PF3D7_0315400 (Uncharacterized protein) in Plasmodium falciparum

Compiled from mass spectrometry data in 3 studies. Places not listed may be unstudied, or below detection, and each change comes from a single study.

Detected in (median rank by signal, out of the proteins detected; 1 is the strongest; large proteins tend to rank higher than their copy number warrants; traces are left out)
gametocytes	no. 1500 of 4300 (1 study)
cultured cells	no. 2000 of 3800 (2 studies, 1700 to 2200)
asexual blood stage (Plasmodium falciparum with Homo sapiens)	no. 2800 of 5900 (1 study)

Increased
Plasmodium falciparum gametocytes in cultured human red blood cells | GD1 knockout vs wild type, day 3 | 1.6× (n=5)
Plasmodium falciparum gametocytes in cultured human red blood cells | GD1 knockout vs wild type, day 5 | 1.6× (n=5)